# Mitochondrial import inner membrane translocase subunit (timm8b) in Danio rerio

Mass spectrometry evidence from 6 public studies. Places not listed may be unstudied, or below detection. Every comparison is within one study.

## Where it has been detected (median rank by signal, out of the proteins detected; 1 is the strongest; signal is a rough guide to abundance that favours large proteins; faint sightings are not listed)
endothelial cells	rank 330 of 2000 (1 study)
liver	rank 890 of 5200 (1 study)
larval trunk	rank 1200 of 5700 (1 study)
ventricle	rank 1800 of 5000 (1 study)
atrium	rank 2300 of 5300 (1 study)
embryo	rank 2600 of 5700 (2 studies, 1100 to 4100)